## Chaetomium thermophilum CTHT_0014470 ATP synthase subunit d, mitochondrial [G0S1Q8]

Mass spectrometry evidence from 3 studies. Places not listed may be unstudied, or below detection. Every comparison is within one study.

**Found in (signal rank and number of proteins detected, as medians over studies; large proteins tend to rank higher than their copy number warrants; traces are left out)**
* cultured cells — rank 320 of 5000 (1 study)
* mycelium — rank 670 of 3700 (1 study)

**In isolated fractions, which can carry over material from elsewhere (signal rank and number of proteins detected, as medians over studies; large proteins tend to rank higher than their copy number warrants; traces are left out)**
* cultured cells, high-molecular-weight SEC fractions — rank 290 of 3000 (1 study)